Vimentin (VIM) in Ovis aries

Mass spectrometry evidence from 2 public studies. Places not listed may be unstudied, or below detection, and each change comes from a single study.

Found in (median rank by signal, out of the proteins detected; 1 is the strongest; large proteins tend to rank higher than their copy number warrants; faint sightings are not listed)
  liver: rank 200 of 3400 (1 study)

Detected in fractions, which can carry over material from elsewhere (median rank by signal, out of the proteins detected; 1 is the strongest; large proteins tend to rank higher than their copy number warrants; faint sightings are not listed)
  amniotic epithelial cells, culture medium: rank 19 of 2400 (1 study)
  amniotic epithelial cells, microvesicle-depleted culture medium: rank 31 of 2100 (1 study)